== Drosophila melanogaster Cuticular protein 100A (Cpr100A) ==

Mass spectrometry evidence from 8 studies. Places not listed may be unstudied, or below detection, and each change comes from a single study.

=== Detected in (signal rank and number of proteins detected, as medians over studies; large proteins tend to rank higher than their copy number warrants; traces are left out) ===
- whole body  #1000 of 4900 (2 studies, 440 to 1600)
- head  #1100 of 5300 (3 studies, 380 to 1400)
- larva  #1900 of 5100 (2 studies, 1600 to 2200)
- female reproductive tract  #1200 of 1700 (1 study)
- flight muscle  #1500 of 2200 (1 study)
- prepupa  #3100 of 6900 (1 study)

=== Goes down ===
- whole third instar Drosophila melanogaster larvae; heterozygous dilp1 mutation vs mtDNA mutator alone: 1.5× (n=4)